Toxoplasma gondii TGGT1_286720 (heat shock protein HSP28)

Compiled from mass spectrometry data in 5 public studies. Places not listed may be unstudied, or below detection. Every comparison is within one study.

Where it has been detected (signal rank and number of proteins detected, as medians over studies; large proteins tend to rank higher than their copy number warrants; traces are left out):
tachyzoites: no. 730 of 4400 (3 studies, 300 to 1100)
cultured cells: no. 740 of 2600 (1 study)

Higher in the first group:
1% oxygen vs 21% oxygen, in parasites with RNA-binding-deficient TgPRO mutant, in Toxoplasma gondii tachyzoites (RH dKU80 background) complemented with TgPRO, grown in human fibroblasts and isolated: 1.3× (n=3)